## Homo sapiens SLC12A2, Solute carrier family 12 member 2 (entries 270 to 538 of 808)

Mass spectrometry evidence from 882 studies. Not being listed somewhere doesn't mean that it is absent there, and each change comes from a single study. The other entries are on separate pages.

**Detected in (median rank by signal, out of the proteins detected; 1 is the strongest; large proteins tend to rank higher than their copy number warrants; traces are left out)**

* OCI-AML3 cells — #2000 of 4100 (1 study)
* lung adenocarcinoma cells — #2600 of 7100 (2 studies, 1600 to 3600)
* HMC3 cells — #2800 of 8100 (2 studies, 2700 to 2900)
* iPSC-derived cardioids — #2100 of 4600 (1 study)
* LM2 cells — #2700 of 7400 (1 study)
* HFF-1 cells (Homo sapiens with Human betaherpesvirus 5) — #2200 of 5100 (1 study)
* anterior lens capsule — #2300 of 5500 (1 study)
* skin fibroblasts — #2100 of 4300 (6 studies, 1600 to 5100)
* MelJuSo cells — #2200 of 5000 (2 studies, 2200 to 2300)
* SK-MEL-2 cells — #2600 of 6600 (1 study)
* NALM-6 cells — #2900 of 8100 (1 study)
* RC-K8 cells — #2800 of 7800 (1 study)
* 1BR3-hTERT cells — #2700 of 7400 (1 study)
* iris — #1700 of 2800 (1 study)
* ReN-derived astrocytes — #1600 of 2300 (1 study)
* CaOV3 cells — #2300 of 5000 (1 study)
* hepatocyte-like cells — #1800 of 3300 (1 study)
* fibroblasts — #2700 of 6800 (5 studies, 2400 to 3200)
* dermal microvascular endothelial cells — #2600 of 6700 (2 studies, 1400 to 3800)
* melanoma — #2800 of 7300 (3 studies, 2500 to 3200)
* choroid plexus organoids — #2600 of 6300 (1 study)
* coronary artery endothelial cells — #2000 of 3900 (2 studies, 1200 to 2900)
* Merkel cell carcinoma xenograft tumor (Homo sapiens with Mus musculus) — #3400 of 11000 (1 study)
* cerebral organoids — #2600 of 6500 (6 studies, 1400 to 3200)
* keratinocytes — #2100 of 4000 (2 studies, 1700 to 2400)
* bronchial epithelial cells — #2200 of 4600 (2 studies, 970 to 3500)
* U-87 MG cells — #2900 of 7900 (2 studies, 2900 to 3000)
* temporal artery — #2100 of 4200 (1 study)
* DKFZ-BT66 cells — #2500 of 5700 (1 study)
* DKFZ-BT40 cells — #2500 of 5600 (1 study)
* HAP1 cells — #2800 of 7100 (9 studies, middle half 2400 to 3100)
* differentiated neural progenitor cells — #2600 of 5900 (1 study)
* differentiated neurons — #1900 of 3200 (1 study)
* liver endothelial cells — #3100 of 8400 (1 study)
* trophoblast stem cells — #2400 of 5200 (2 studies, 1900 to 3000)
* mammary xenograft tumor (Homo sapiens with Mus musculus) — #3000 of 8100 (1 study)
* Flp-In 293 cells — #2900 of 7700 (1 study)
* pancreatic neuroendocrine neoplasm — #2800 of 7000 (1 study)
* 451Lu cells — #2100 of 4000 (1 study)
* occipital artery — #2200 of 4200 (1 study)
* osteosarcoma cells — #2900 of 7100 (1 study)
* breast cell lines — #1600 of 2300 (1 study)
* medulloblastoma tumor — #3100 of 8300 (1 study)
* IGROV1 cells — #2500 of 5200 (1 study)
* rectal cancer — #2200 of 4000 (1 study)
* LM3 cells — #2500 of 5300 (1 study)
* A431 cells — #3100 of 8000 (2 studies, 2700 to 3500)
* brain microvascular endothelial cells — #2400 of 4900 (5 studies, 2100 to 3300)
* iPSC-derived midbrain progenitor cells — #2800 of 6700 (1 study)
* RKO cells — #2700 of 5900 (7 studies, 1900 to 4000)
* medulloblastoma — #3100 of 7700 (2 studies, 3000 to 3100)
* lung endothelial cells — #3200 of 8500 (1 study)
* GAMG cells — #2900 of 7000 (2 studies, 2500 to 3400)
* cancer cell lines — #2900 of 6900 (2 studies, 2700 to 3200)
* astrocytes (Homo sapiens with Human immunodeficiency virus 1 with Severe acute respiratory syndrome coronavirus 2) — #2600 of 5600 (1 study)
* colon submucosa/wall — #1900 of 3000 (1 study)
* kidney endothelial cells — #3200 of 8500 (1 study)
* metastatic pancreatic ductal adenocarcinoma tumor — #2900 of 7000 (1 study)
* dermal fibroblasts — #2700 of 5700 (8 studies, middle half 2300 to 3200)
* HaCaT cells (Homo sapiens with Human alphaherpesvirus 1) — #2900 of 6600 (1 study)
* SEM cells — #3200 of 8100 (1 study)
* SK-MEL-147 cells — #3200 of 8000 (1 study)
* lung — #2700 of 5800 (3 studies, 1600 to 3500)
* CD8+ CAR-T cells — #2900 of 6400 (1 study)
* KBM-7 cells — #3100 of 7500 (1 study)
* valve interstitial cells — #3100 of 7600 (1 study)
* colon cancer cells — #2800 of 6100 (1 study)
* kidney — #2900 of 6400 (1 study)
* SCC13 cells — #2400 of 4400 (1 study)
* ECRF24 cells — #2100 of 3300 (1 study)
* Jurkat cells — #3000 of 6700 (12 studies, middle half 2200 to 3500)
* iPSC-derived dopaminergic neurons — #3400 of 8800 (1 study)
* astrocytes (Homo sapiens with Severe acute respiratory syndrome coronavirus 2) — #2700 of 5600 (1 study)
* cardiac fibroblasts — #2100 of 3200 (2 studies, 1600 to 2600)
* fibroblasts (Homo sapiens with Murine respirovirus) — #3200 of 7300 (1 study)
* low-grade serous ovarian cancer cells — #2200 of 3400 (1 study)
* LN-229 cells — #2000 of 2900 (1 study)
* urinary bladder — #2500 of 4600 (1 study)
* medulla oblongata — #2000 of 2900 (1 study)
* skin tumor — #3000 of 6500 (1 study)
* TIG-3 cells — #3100 of 6700 (1 study)
* HFFF-TERT fibroblasts (Homo sapiens with Vaccinia virus) — #3200 of 6900 (2 studies, 2500 to 3900)
* pancreatic duct-like organoids — #2800 of 5200 (2 studies, 2700 to 2800)
* NCI-H660 cells — #3700 of 9500 (1 study)
* A375R cells — #2900 of 5600 (1 study)
* LGG275 astrocytoma cells — #2800 of 5300 (1 study)
* 2102Ep cells — #2200 of 3200 (1 study)
* CuFi-5 cells — #2300 of 3700 (1 study)
* brain endothelial cells — #3600 of 8500 (1 study)
* 2-cell embryo — #3000 of 6100 (1 study)
* K562 cells — #3300 of 7000 (14 studies, middle half 3000 to 4100)
* gingival fibroblasts (Homo sapiens with Human alphaherpesvirus 1) — #2800 of 5200 (1 study)
* induced pluripotent stem cells — #3500 of 7800 (11 studies, middle half 3300 to 4300)
* SCC61 cells — #2300 of 3300 (1 study)
* BE(2)-C cells — #3400 of 7400 (1 study)
* BxPC-3 cells — #2300 of 3400 (2 studies)
* SiHa cells (Homo sapiens with Human papillomavirus type 16) — #2500 of 3900 (1 study)
* T47D cells — #3000 of 5700 (4 studies, 2200 to 3700)
* H4 cells — #2800 of 5100 (1 study)
* pluripotent stem cell-derived neurons — #2500 of 4100 (1 study)
* astrocytes — #2800 of 4800 (2 studies, 2700 to 2800)
* BeWo b30 cells — #2500 of 4000 (1 study)
* cholangiocytes — #3500 of 7500 (1 study)
* placenta barrier model — #3300 of 7000 (1 study)
* HEK293T cells (Homo sapiens with Severe acute respiratory syndrome coronavirus 2) — #2900 of 5200 (1 study)
* MDA-MB-231 cells — #3200 of 6300 (14 studies, middle half 2400 to 3300)
* SH-SY5Y cells — #3600 of 8000 (10 studies, middle half 3000 to 4300)
* midbrain organoids — #3200 of 6300 (1 study)
* iPSC-derived endothelial cells — #3300 of 6700 (1 study)
* HSMM-C3 cells — #2600 of 4100 (1 study)
* H1299 cells — #3500 of 7500 (2 studies, 3300 to 3700)
* THP-1 cells — #2700 of 4400 (3 studies, 1100 to 4200)
* MDA-MB-231-LM2 cells — #3100 of 5600 (1 study)
* umbilical vein endothelial cells — #3200 of 5900 (3 studies, 2600 to 3500)
* SK-OV-3 cells — #2900 of 4900 (2 studies, 2800 to 2900)
* SNU-387 cells — #3300 of 6300 (2 studies, 2500 to 4100)
* HPAF-II cells — #2600 of 3800 (2 studies, 1700 to 3400)
* HPNE cells — #2900 of 4900 (1 study)
* HLE-B3 cells — #2800 of 4600 (1 study)
* OVCAR-8 cells — #3400 of 6600 (1 study)
* NCI-H1975 cells — #3700 of 7900 (1 study)
* NT2-D1 cells — #2900 of 4800 (1 study)
* cardiac organoids — #3400 of 6600 (1 study)
* iPSC-derived cardiomyocyte differentiation culture — #2800 of 4400 (1 study)
* MD55A3 cells — #3700 of 7700 (1 study)
* bone marrow mesenchymal stromal cells — #3200 of 5800 (1 study)
* SKOV3-IP1 cells — #3400 of 6300 (1 study)
* Huh7 xenograft tumor (Homo sapiens with Mus musculus) — #2800 of 4400 (1 study)
* MOLT-4 cells — #3200 of 5600 (2 studies, 2400 to 4000)
* Ewing sarcoma cells — #3700 of 7300 (1 study)
* SK-MEL-239 cells — #2900 of 4700 (1 study)
* HMy2.C1R cells — #3800 of 7700 (1 study)
* T cells — #2900 of 4400 (1 study)
* germinal vesicle oocytes — #3400 of 6000 (1 study)
* BJ-5ta cells — #3500 of 6400 (1 study)
* interventricular septum — #3200 of 5400 (1 study)
* kidney tubules — #3100 of 5000 (1 study)
* AC16 cells — #3500 of 6500 (2 studies, 3400 to 3600)
* HFFF2 cells — #3600 of 6700 (1 study)
* CD4+ T cells — #3900 of 7700 (2 studies, 2700 to 5100)
* DAOY cells — #3400 of 5900 (2 studies, 3400 to 3500)
* bronchial epithelial cells (Homo sapiens with Severe acute respiratory syndrome-related coronavirus) — #3300 of 5400 (1 study)
* H460 cells — #3100 of 4800 (2 studies, 1700 to 4500)
* cancer-associated fibroblasts — #3700 of 6700 (2 studies, 3100 to 4200)
* iPSC-derived midbrain dopaminergic neurons — #3700 of 6800 (2 studies, 3100 to 4300)
* SK-BR-3 cells — #3400 of 5700 (2 studies, 2900 to 3800)
* mesenchymal stem cells — #3700 of 6900 (2 studies, 2800 to 4700)
* LP-1 cells — #4100 of 8100 (1 study)
* pluripotent stem cells — #3400 of 5600 (1 study)
* HUVEC-CS cells — #3500 of 5900 (1 study)
* ovarian carcinoma — #3000 of 4400 (1 study)
* iPSC-derived macrophages — #4400 of 9100 (1 study)
* OECM-1 cells — #3800 of 6700 (1 study)
* iPSC-derived cardiomyocytes — #3700 of 6500 (3 studies, 3100 to 4200)
* foreskin fibroblasts — #3900 of 7200 (1 study)
* iPSC-derived myoblasts — #3500 of 5700 (1 study)
* bronchial epithelial cells (Homo sapiens with Severe acute respiratory syndrome coronavirus 2) — #3400 of 5400 (1 study)
* MM.1S cells — #3900 of 6900 (2 studies, 3300 to 4500)
* Burkitt lymphoma tumor — #3300 of 4900 (1 study)
* kidney cortex — #3700 of 6200 (1 study)
* dentate gyrus — #3300 of 4900 (1 study)
* PANC-1 cells — #4200 of 7800 (3 studies, 2800 to 4500)
* HFFF-TERT fibroblasts (Homo sapiens with Human betaherpesvirus 5) — #3900 of 7000 (2 studies, 2800 to 5100)
* HFFF-TERT fibroblasts (Homo sapiens with human cytomegalovirus) — #4000 of 7300 (1 study)
* SUM159PT cells — #3500 of 5600 (5 studies, 3100 to 3900)
* CD4+ CAR-T cells — #3400 of 5100 (1 study)
* HepG2 cells — #4200 of 7800 (11 studies, middle half 3500 to 4900)
* BLM cells — #4200 of 7700 (1 study)
* sperm — #4000 of 6800 (2 studies, 1900 to 6000)
* synovial fibroblasts — #3700 of 6000 (1 study)
* iPSC-derived cardiac cells — #4000 of 6800 (1 study)
* telencephalic organoids — #3700 of 5900 (1 study)
* SK-N-BE(2) cells — #3900 of 6600 (2 studies, 3600 to 4300)
* JeKo-1 cells — #3600 of 5500 (1 study)
* pancreatic islets — #3700 of 5800 (2 studies, 2700 to 4700)
* OPM-2 cells — #4400 of 8100 (1 study)
* EGI-1 cells — #3800 of 5800 (1 study)
* retinal pigment epithelium — #4200 of 7100 (1 study)
* NCI-H2030 cells — #4400 of 7900 (1 study)
* IMR-90 cells — #4300 of 7500 (1 study)
* SK-N-BE(2) cells (Homo sapiens with Human alphaherpesvirus 3) — #3800 of 5600 (1 study)
* Mast97 cells — #4700 of 8700 (1 study)
* monocyte-derived macrophages — #4000 of 6300 (2 studies, 3400 to 4600)
* liver — #3900 of 6000 (6 studies, 540 to 4600)
* lung tumor — #4200 of 6800 (2 studies, 3600 to 4800)
* left ventricle — #4200 of 6700 (2 studies, 3400 to 4900)
* kidney tubulointerstitium — #4200 of 6800 (1 study)
* SKM-1 cells — #4000 of 6000 (1 study)
* pericytes (Homo sapiens with Severe acute respiratory syndrome coronavirus 2) — #4200 of 6500 (1 study)
* RS4;11 cells — #4000 of 5800 (1 study)
* lymphoma cell lines — #5000 of 9100 (1 study)
* ME-1 cells — #4000 of 5800 (1 study)
* OCI-AML5 cells — #4100 of 5900 (1 study)
* EBC-1 cells — #4500 of 7100 (1 study)
* thoracic aorta — #4400 of 6800 (1 study)
* pericytes (Homo sapiens with Human immunodeficiency virus 1 with Severe acute respiratory syndrome coronavirus 2) — #4300 of 6500 (1 study)
* exocrine pancreas — #4400 of 6700 (1 study)
* iPSC-derived microglia — #4400 of 6700 (2 studies, 4100 to 4700)
* organotypic epidermis — #4500 of 6700 (1 study)
* A-498 cells — #4800 of 7400 (1 study)
* embryoid bodies — #4700 of 7200 (1 study)
* pericytes — #4500 of 6500 (1 study)
* HFFF2 cells (Homo sapiens with Human betaherpesvirus 5) — #4800 of 6800 (1 study)
* synovial membrane — #4800 of 7000 (1 study)
* microglia — #5000 of 7200 (1 study)
* articular chondrocytes — #5000 of 7200 (1 study)
* MAST109 cells — #5500 of 8700 (1 study)
* KCNR cells — #5800 of 8700 (1 study)

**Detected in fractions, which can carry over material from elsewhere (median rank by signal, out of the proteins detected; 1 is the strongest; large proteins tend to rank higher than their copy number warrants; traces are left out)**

* SEM cells, cell surface — #22 of 2400 (1 study)
* A549 cells, early endosomes (Homo sapiens with Influenza A virus) — #58 of 7400 (1 study)
* SUP-B15 cells, cell surface — #38 of 2300 (1 study)
* ARH-77 cells, cell surface — #47 of 2500 (1 study)
* T128 cells, cell surface — #59 of 2800 (1 study)
* KOPN-8 cells, cell surface — #53 of 2100 (1 study)
* plasma cells, cell surface — #69 of 3500 (1 study)
* myeloma cell lines, cell surface — #34 of 850 (1 study)
* B-ALL cell lines, cell surface — #32 of 750 (1 study)
* BEL-1 cells, cell surface — #57 of 2300 (1 study)
* EBV B lymphoblastoid cells, cell surface — #62 of 2700 (1 study)
* L363 cells, cell surface — #66 of 3000 (1 study)
* RS4;11 cells, cell surface — #69 of 2600 (1 study)
* B cells, cell surface (Homo sapiens with Human gammaherpesvirus 4) — #28 of 410 (1 study)
* A549 cells, late endosomes (Homo sapiens with Influenza A virus) — #120 of 7200 (1 study)
* PC-3 cells, extracellular vesicles — #50 of 1000 (1 study)
* REH cells, cell surface — #82 of 2300 (1 study)
* BJAB cells, cell surface — #57 of 940 (1 study)
* HF-TERT fibroblasts, cell surface (Homo sapiens with human cytomegalovirus) — #87 of 1700 (1 study)
* BV-173 cells, cell surface — #110 of 2500 (1 study)
* pancreatic stellate cells, cell surface — #94 of 1800 (1 study)
* TOM-1 cells, cell surface — #120 of 2300 (1 study)
* HFFF-TERT fibroblasts, cell surface — #110 of 1900 (2 studies, 67 to 150)
* HaCaT cells, cell surface — #86 of 1100 (1 study)
* B cells, cell surface — #53 of 380 (1 study)
* retinal pigment epithelium, mitochondria-enriched fraction — #190 of 4100 (1 study)
* HepG2 cells, mitochondria — #160 of 1700 (1 study)
* THP-1 cells, cell surface — #99 of 540 (1 study)
* AMO-1 cells, cell surface — #230 of 2600 (3 studies, 200 to 500)
* spinal cord, synaptoneurosomes — #340 of 5500 (1 study)
* SH-SY5Y cells, cell surface — #230 of 2300 (1 study)
* MIA PaCa-2 cells, cell surface — #190 of 1300 (1 study)
* lung adenocarcinoma cell lines, membranes — #260 of 2200 (1 study)
* brain white matter, myelin — #380 of 4600 (1 study)
* RPMI 8226 cells, cell surface — #310 of 2900 (2 studies, 230 to 400)
* OVCAR-8 cells, cell surface — #220 of 1300 (1 study)
* myoblasts, membranes — #340 of 3000 (1 study)
* MCF10A cells, extracellular vesicles — #200 of 1000 (1 study)
* LAPC-4 cells, extracellular vesicles — #480 of 5600 (1 study)
* PANC-1 cells, extracellular vesicles — #320 of 2500 (1 study)
* cardiac progenitor cells, extracellular vesicles — #250 of 1300 (1 study)
* Ewing sarcoma xenograft tumors, plasma membrane (Homo sapiens with Mus musculus) — #300 of 1800 (1 study)
* HEK293T cells, extracellular vesicles — #340 of 2300 (4 studies, 86 to 490)
* cerebral cortex, microvessels — #560 of 6100 (1 study)
* MRC-5 cells, membranes — #420 of 2800 (1 study)
* MM.1S cells, cell surface — #440 of 2900 (1 study)
* K562 cells, lysosomal insoluble fraction — #500 of 3600 (1 study)
* glioma cells, extracellular vesicles — #270 of 980 (1 study)
* AGS cells, extracellular vesicles (Homo sapiens with Helicobacter pylori) — #340 of 1600 (1 study)
* LS1034 cells, culture medium — #690 of 5700 (1 study)
* glioblastoma cells, mitochondria-associated membranes — #800 of 7500 (1 study)
* myeloma plasma cells, cell surface — #420 of 2000 (1 study)
* SH-SY5Y cells, plasma membrane — #630 of 4600 (1 study)
* cerebral cortex, synaptoneurosomes — #700 of 5400 (1 study)
* HCT116 cells, membranes — #590 of 3800 (1 study)
* HEK293 cells, mitochondria — #560 of 3400 (5 studies, 270 to 980)
* HEK293T cells, REEP5-positive ER membrane vesicles — #590 of 3700 (1 study)
* retina, RIPA buffer extract — #660 of 4600 (1 study)
* AGS cells, extracellular vesicles — #370 of 1400 (1 study)
* MCF7 cells, membrane and organelle fraction — #420 of 1800 (1 study)
* SH-SY5Y cells, mitochondria — #540 of 3000 (1 study)